**OSJNBb0072N21.10 Glycerol-3-phosphate dehydrogenase in Oryza sativa**

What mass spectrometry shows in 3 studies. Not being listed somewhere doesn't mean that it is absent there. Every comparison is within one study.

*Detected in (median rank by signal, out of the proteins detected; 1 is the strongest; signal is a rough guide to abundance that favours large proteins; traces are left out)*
- leaf  #3000 of 7800 (3 studies, 2300 to 3400)
- seed  #3300 of 6000 (1 study)

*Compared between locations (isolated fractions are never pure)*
- seed vs leaf, in Oryza sativa: 1.8-fold lower (n=3)